# TG 16:0_17:1_22:6

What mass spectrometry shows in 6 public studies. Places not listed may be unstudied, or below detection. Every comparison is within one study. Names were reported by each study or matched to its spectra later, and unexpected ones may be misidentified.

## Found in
MIA PaCa-2 cells (Homo sapiens): 1 study
brown adipose tissue (Mus musculus): 1 study
kidney (Mus musculus): 1 study
skeletal muscle (Mus musculus): 1 study
testis (Mus musculus): 1 study
blood serum (Mus musculus): 1 study
blood plasma (Mus musculus): 1 study
inguinal adipose tissue (Mus musculus): 1 study
perigonadal adipose tissue (Mus musculus): 1 study
bone marrow-derived macrophages (Mus musculus): 1 study

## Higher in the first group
LPS plus IFNγ vs untreated [bone marrow-derived macrophages from mice]: 14-fold (n=4)